Title: FA 30:1

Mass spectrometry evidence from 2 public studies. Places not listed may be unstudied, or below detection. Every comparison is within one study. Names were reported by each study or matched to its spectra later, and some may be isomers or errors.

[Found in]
ear skin (Mus musculus) | 2 studies
adrenal gland (Mus musculus) | 1 study
brown adipose tissue (Mus musculus) | 1 study
feces (Mus musculus) | 1 study
small intestine (Mus musculus) | 1 study

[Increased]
Spade vs wild type at 10 weeks, in ear skin of mice at 10 weeks of age: 2.5x (n=3)